## Atp5me ATP synthase F(0) complex subunit e, mitochondrial, Mus musculus (entries 1 to 258 of 516)

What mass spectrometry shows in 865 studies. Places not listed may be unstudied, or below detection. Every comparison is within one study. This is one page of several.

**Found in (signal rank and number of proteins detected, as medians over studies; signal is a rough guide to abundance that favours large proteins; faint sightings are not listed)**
* liver-recruited macrophages | #26 of 4600 (1 study)
* intestinal crypts | #40 of 3800 (2 studies, 37 to 44)
* pancreatic cancer organoids | #49 of 5100 (1 study)
* circle of Willis | #55 of 4000 (1 study)
* intestinal epithelial cells | #87 of 7300 (1 study)
* primary hepatocytes | #92 of 4900 (2 studies, 59 to 120)
* small intestine epithelium | #85 of 4200 (2 studies, 68 to 100)
* kidney tubules | #120 of 6100 (2 studies, 120 to 130)
* left ventricle | #110 of 4700 (6 studies, 75 to 280)
* peritoneal macrophages | #160 of 6800 (1 study)
* right ventricle | #130 of 4800 (4 studies, 91 to 180)
* Purkinje cells | #100 of 2600 (1 study)
* splenic red pulp macrophages | #170 of 6400 (1 study)
* heart | #130 of 3400 (37 studies, middle half 81 to 190)
* mast cells | #180 of 6600 (1 study)
* hippocampal CA pyramidal cell layer | #140 of 3800 (1 study)
* C2C12 myotubes | #150 of 3800 (3 studies, 94 to 650)
* gonadal white adipocytes | #210 of 7600 (1 study)
* hepatoma cells | #230 of 8600 (1 study)
* brain endothelial cells | #160 of 4300 (5 studies, 54 to 320)
* tendon | #150 of 3600 (1 study)
* astrocytes | #220 of 6800 (2 studies, 38 to 400)
* frontal cortex | #170 of 4200 (3 studies, 100 to 310)
* left atrium | #200 of 5300 (2 studies, 130 to 260)
* soleus muscle | #140 of 2700 (9 studies, middle half 130 to 200)
* heart infarct border zone | #150 of 2900 (1 study)
* hepatocytes | #170 of 3600 (6 studies, 27 to 1100)
* glomerulus | #180 of 4200 (5 studies, 10 to 720)
* small intestine | #220 of 6000 (2 studies, 76 to 360)
* right atrium | #210 of 5500 (2 studies, 120 to 300)
* stomach | #250 of 7700 (3 studies, 190 to 360)
* jejunum | #220 of 5400 (3 studies, 91 to 1100)
* pluripotent stem cells | #240 of 7000 (1 study)
* extensor digitorum longus muscle | #170 of 3400 (2 studies, 120 to 230)
* gastrocnemius muscle | #140 of 2300 (8 studies, middle half 120 to 160)
* dentate gyrus granule cell layer | #180 of 3700 (1 study)
* Hoxb8-derived macrophages | #230 of 5100 (2 studies, 100 to 350)
* skeletal muscle | #180 of 3000 (18 studies, middle half 120 to 290)
* skeletal muscle fibers | #130 of 1500 (3 studies, 32 to 390)
* large intestine | #300 of 7300 (1 study)
* J774A.1 cells | #270 of 5900 (1 study)
* kidney | #250 of 4800 (28 studies, middle half 160 to 430)
* olfactory bulb | #220 of 3600 (3 studies, 140 to 400)
* prostate | #210 of 3100 (2 studies, 200 to 210)
* marginal zone B cells | #260 of 4900 (1 study)
* splenic marginal zone B cells | #270 of 4900 (1 study)
* immortalized bone marrow-derived macrophages | #260 of 4400 (5 studies, 220 to 2200)
* cerebellum | #230 of 3500 (12 studies, middle half 170 to 370)
* muscle-tendon junction | #230 of 3400 (1 study)
* gonadal adipose tissue | #320 of 6400 (1 study)
* heart left ventricle | #200 of 2500 (8 studies, middle half 170 to 260)
* cardiomyocytes | #160 of 1600 (4 studies, 100 to 180)
* cardiac outflow tract | #330 of 6200 (1 study)
* Neuro-2a cells | #300 of 5200 (4 studies, 98 to 680)
* BMA3.1A7 cells | #320 of 5500 (1 study)
* corpus callosum | #300 of 5100 (2 studies, 220 to 390)
* abscess interface (Mus musculus with Staphylococcus aureus) | #200 of 2200 (1 study)
* thymus | #380 of 7800 (3 studies, 360 to 830)
* MEF cells | #310 of 5100 (1 study)
* pancreatic cancer cells | #370 of 7100 (1 study)
* brainstem | #260 of 3300 (1 study)
* adipose tissue | #360 of 6500 (1 study)
* motor cortex | #210 of 2100 (1 study)
* dentate gyrus | #280 of 3800 (2 studies, 84 to 480)
* CGR8 cells | #360 of 6000 (1 study)
* spinal cord | #270 of 3300 (6 studies, 200 to 1000)
* bone marrow | #380 of 6200 (3 studies, 310 to 770)
* microglia | #380 of 6000 (9 studies, middle half 190 to 580)
* bone marrow inflammatory monocytes | #400 of 6700 (1 study)
* subcutaneous white adipose tissue | #380 of 6100 (3 studies, 330 to 730)
* Paneth cells | #330 of 4600 (1 study)
* neuroblastoma tumor | #450 of 8200 (2 studies, 300 to 600)
* ovary | #420 of 6900 (2 studies, 130 to 710)
* hematopoietic progenitor cells | #410 of 6600 (1 study)
* cecal submucosal edema | #230 of 2100 (1 study)
* cortical neurons | #360 of 4900 (9 studies, middle half 180 to 1700)
* striatum | #360 of 4700 (11 studies, middle half 240 to 730)
* Paneth cells (Mus musculus with Salmonella enterica) | #360 of 4600 (1 study)
* GT1-7 cells | #320 of 3700 (1 study)
* leukemia stem cells | #420 of 6100 (2 studies, 380 to 470)
* colon enterocytes | #210 of 1500 (1 study)
* cortical cultures (Mus musculus with Human alphaherpesvirus 1) | #350 of 4100 (1 study)
* colon absorptive progenitor cells | #220 of 1600 (1 study)
* hippocampus | #350 of 4100 (47 studies, middle half 230 to 540)
* Hepa 1-6 cells | #490 of 7800 (1 study)
* gastric epithelial cells | #370 of 4400 (1 study)
* embryonic cerebral cortex | #440 of 6200 (2 studies, 250 to 630)
* tibialis anterior muscle | #250 of 1900 (4 studies, 170 to 280)
* Hoxb8 progenitor cells | #400 of 4800 (1 study)
* brain | #380 of 4400 (41 studies, middle half 240 to 710)
* retina | #320 of 3000 (16 studies, middle half 230 to 760)
* kidney cortex | #240 of 1700 (2 studies, 170 to 310)
* intestinal smooth muscle | #180 of 960 (1 study)
* cone photoreceptors | #200 of 1100 (1 study)
* sperm | #380 of 4200 (3 studies, 330 to 1300)
* pancreatic islets | #450 of 5700 (6 studies, 180 to 1100)
* colon secretory progenitor cells | #200 of 1100 (1 study)
* intestine | #470 of 6000 (4 studies, 100 to 1000)
* RAW264.7 cells | #440 of 5100 (4 studies, 300 to 2600)
* primary myoblasts | #440 of 5000 (2 studies, 340 to 540)
* small cell lung cancer cells | #470 of 5700 (1 study)
* late 2-cell embryo | #460 of 5200 (2 studies, 270 to 640)
* liver | #420 of 4500 (94 studies, middle half 250 to 700)
* dorsal root ganglion | #570 of 7900 (3 studies, 540 to 800)
* kidney abscess (Mus musculus with Staphylococcus aureus) | #300 of 2100 (1 study)
* muscle | #380 of 3500 (3 studies, 320 to 820)
* rectus femoris muscle | #340 of 2700 (1 study)
* quadriceps muscle | #360 of 3100 (3 studies, 140 to 530)
* cultured microglia | #550 of 7000 (1 study)
* BV-2 cells | #520 of 6000 (5 studies, 210 to 1200)
* Hoxb8-derived neutrophils | #420 of 3900 (1 study)
* epididymal white adipose tissue | #460 of 4600 (4 studies, 340 to 2300)
* mixed forebrain culture | #390 of 3300 (1 study)
* cortical GFP-negative cells | #430 of 3900 (2 studies, 380 to 480)
* glomeruli | #670 of 9700 (1 study)
* visceral adipose tissue | #540 of 6300 (2 studies, 440 to 640)
* colon crypt stem cells | #280 of 1600 (1 study)
* brown adipose tissue | #470 of 4500 (10 studies, middle half 360 to 1100)
* γδT17 cells | #550 of 6100 (1 study)
* medial forebrain bundle | #270 of 1500 (1 study)
* calvarial osteoblasts | #500 of 4800 (1 study)
* blastocyst | #460 of 4200 (5 studies, 200 to 1100)
* cortical cultures | #370 of 2700 (2 studies, 350 to 390)
* cecum | #480 of 4200 (1 study)
* triceps brachii muscle | #330 of 2000 (1 study)
* cortex | #430 of 3400 (4 studies, 170 to 500)
* pancreas | #650 of 7400 (2 studies, 640 to 660)
* renal proximal tubule cells | #350 of 2000 (1 study)
* CD4+ T cells | #600 of 6100 (9 studies, middle half 540 to 2100)
* CD8+ T cells | #620 of 6500 (14 studies, middle half 420 to 1100)
* caudate putamen | #300 of 1500 (1 study)
* Y1 cells | #450 of 3400 (1 study)
* oocytes and preimplantation embryos | #400 of 2600 (1 study)
* intestinal villus | #250 of 1000 (1 study)
* subcutaneous adipose tissue | #620 of 6200 (2 studies, 470 to 760)
* osteoclasts | #460 of 3400 (1 study)
* ventral mesencephalon | #300 of 1500 (1 study)
* bone marrow-derived macrophages (Mus musculus with Mycobacterium avium) | #370 of 2100 (1 study)
* gonadal white adipose tissue | #260 of 1000 (1 study)
* bone marrow-derived dendritic cells | #440 of 2900 (2 studies, 430 to 450)
* lung | #630 of 6000 (16 studies, middle half 480 to 1100)
* diaphragm | #640 of 6100 (1 study)
* embryonic fibroblasts | #580 of 5000 (23 studies, middle half 360 to 1000)
* cerebral cortex | #550 of 4400 (16 studies, middle half 280 to 1400)
* late 1-cell embryo | #600 of 5200 (2 studies, 290 to 910)
* spleen | #700 of 7000 (10 studies, middle half 520 to 900)
* thalamus | #320 of 1500 (1 study)
* pelvis | #660 of 6100 (1 study)
* intestinal organoids | #590 of 4600 (3 studies, 180 to 600)
* femur | #530 of 3700 (2 studies, 440 to 630)
* forearm bone | #700 of 6400 (1 study)
* reprogrammed hepatocytes | #540 of 3800 (1 study)
* AML12 cells | #670 of 5800 (2 studies, 520 to 820)
* suprachiasmatic nucleus | #340 of 1500 (1 study)
* hippocampal neurons | #770 of 7300 (2 studies, 210 to 1300)
* 3T3-L1 adipocytes | #490 of 3000 (1 study)
* sciatic nerve | #740 of 6700 (4 studies, 250 to 1000)
* distal colon | #720 of 6000 (1 study)
* embryonic stem cells | #650 of 4900 (24 studies, middle half 380 to 960)
* MII oocytes | #670 of 5200 (3 studies, 230 to 800)
* germinal vesicle oocytes | #580 of 3800 (2 studies, 470 to 680)
* colon | #550 of 3400 (11 studies, middle half 440 to 830)
* pancreatic ductal adenocarcinoma xenograft (Homo sapiens with Mus musculus) | #500 of 2800 (1 study)
* proximal colon | #730 of 5900 (1 study)
* neural retina | #740 of 6200 (2 studies, 310 to 1200)
* nucleus accumbens | #390 of 1700 (4 studies, 320 to 870)
* flexor digitorum brevis muscle | #390 of 1700 (1 study)
* bone marrow-derived dendritic cells (Mus musculus with Murine coronavirus) | #490 of 2600 (1 study)
* lung adenocarcinoma cells | #720 of 5500 (1 study)
* colonic mucus | #380 of 1500 (1 study)
* activated T cells | #470 of 2300 (1 study)
* Pfa1 cells | #630 of 4100 (1 study)
* Th2 cells | #840 of 7200 (2 studies, 500 to 1200)
* alveolar macrophages | #630 of 4000 (1 study)
* bone marrow-derived macrophages | #590 of 3500 (12 studies, middle half 420 to 960)
* granulosa cells | #570 of 3200 (1 study)
* colon tuft cells | #290 of 830 (1 study)
* preCFU-E bone marrow progenitors | #680 of 4400 (1 study)
* colon epithelium (Mus musculus with Citrobacter rodentium) | #830 of 6300 (1 study)
* ventral tegmental area | #600 of 3200 (1 study)
* calvaria | #720 of 4600 (1 study)
* neural progenitor cells | #680 of 4000 (2 studies, 610 to 740)
* back skin | #650 of 3600 (1 study)
* aortic root | #540 of 2400 (1 study)
* hypothalamus | #680 of 3900 (9 studies, middle half 230 to 1100)
* MIN6 cells | #820 of 5600 (2 studies, 160 to 1500)
* aorta | #580 of 2800 (6 studies, 330 to 1300)
* ileum (Mus musculus with Schistosoma mansoni) | #370 of 1100 (1 study)
* peritoneal mast cells | #770 of 4700 (1 study)
* spinal cord macrophages | #1000 of 8400 (1 study)
* morula | #570 of 2400 (4 studies, 280 to 850)
* embryo | #860 of 5400 (2 studies, 430 to 1300)
* neural stem cells | #770 of 4000 (3 studies, 400 to 830)
* cytotoxic T cells | #990 of 6600 (5 studies, 870 to 1800)
* primary neurons | #870 of 5000 (2 studies, 500 to 1200)
* B cells | #960 of 6000 (1 study)
* LM3 cells | #960 of 5800 (1 study)
* bEnd.3 cells | #920 of 5300 (2 studies, 680 to 1200)
* Renca cells | #390 of 920 (1 study)
* skin fibroblasts | #940 of 5400 (1 study)
* fetal liver HSPCs | #790 of 3800 (1 study)
* blood progenitor cells | #1200 of 8300 (1 study)
* bone marrow monocytes | #830 of 4100 (1 study)
* peritoneal exudate cells | #900 of 4700 (1 study)
* oocytes | #790 of 3600 (4 studies, 370 to 2300)
* trachea | #480 of 1300 (1 study)
* somites | #1200 of 7500 (1 study)
* MutuDC cells | #1100 of 6400 (1 study)
* KP-1 cells | #810 of 3600 (1 study)
* medial prefrontal cortex | #660 of 2400 (1 study)
* RAW264.7 cells (Mus musculus with Streptococcus suis) | #720 of 2800 (1 study)
* forebrain | #930 of 4700 (2 studies, 390 to 1500)
* preMegE bone marrow progenitors | #880 of 4200 (1 study)
* lens | #780 of 3200 (1 study)
* 8-cell embryo | #600 of 1900 (4 studies, 540 to 1000)
* activated splenocytes | #1000 of 5000 (1 study)
* submandibular gland | #890 of 3900 (1 study)
* cortico-hippocampal neurons | #890 of 3800 (1 study)
* spleen B cells | #1100 of 5900 (2 studies, 780 to 1500)
* fibroblasts | #1200 of 6400 (2 studies, 950 to 1400)
* anterior presomitic mesoderm | #1300 of 7500 (1 study)
* skin | #780 of 2700 (3 studies, 410 to 890)
* KPK cells | #910 of 3700 (1 study)
* posterior presomitic mesoderm | #1300 of 7400 (1 study)
* LSK hematopoietic stem and progenitor cells | #600 of 1500 (1 study)
* superior mesenteric artery | #760 of 2400 (1 study)
* pancreatic beta cells | #810 of 2700 (2 studies, 350 to 1300)
* sublingual gland | #960 of 3900 (1 study)
* muscle stem cells | #1200 of 5900 (2 studies, 140 to 2200)
* tenocytes | #1200 of 6200 (1 study)
* full-grown oocytes | #890 of 3200 (2 studies, 740 to 1000)
* prefrontal cortex | #1100 of 5100 (3 studies, 810 to 1200)
* colon epithelial cells | #1100 of 4700 (5 studies, 76 to 2900)
* pre-B cells | #870 of 3000 (2 studies, 160 to 1600)
* blood basophils | #980 of 3700 (1 study)
* activated B cells | #1400 of 7800 (2 studies, 960 to 1900)
* EpH4 cells | #680 of 1800 (1 study)
* tail tendon | #780 of 2300 (1 study)
* bone marrow neutrophils | #990 of 3700 (2 studies, 650 to 1300)
* alveolar type 2 cells | #990 of 3700 (1 study)
* pancreatic epithelial cells | #1200 of 5400 (1 study)
* cochlea | #640 of 1500 (1 study)
* spinal cord stem cell cultures | #1200 of 4900 (1 study)
* bone marrow pro/pre-B cells | #1100 of 4200 (1 study)
* rod photoreceptors | #560 of 1100 (1 study)
* immortalized macrophages | #1000 of 3400 (2 studies, 880 to 1200)
* 4-cell embryo | #730 of 1700 (4 studies, 520 to 1000)
* middle cerebral artery | #580 of 1100 (1 study)
* ear dermis | #790 of 2000 (1 study)
* testis | #1400 of 5900 (7 studies, 140 to 3300)
* forepaw | #1100 of 3500 (1 study)
* naive CD4+ T cells | #1000 of 3100 (1 study)
* Hoxb8-FL cells | #920 of 2600 (1 study)
* splenic CD4+ T cells | #750 of 1700 (1 study)
* lymph node fibroblastic reticular cells | #970 of 2800 (1 study)
* RIL-175 cells | #800 of 1900 (1 study)
* macrophages | #1400 of 5500 (2 studies, 890 to 1800)
* small mesenteric artery | #610 of 1100 (1 study)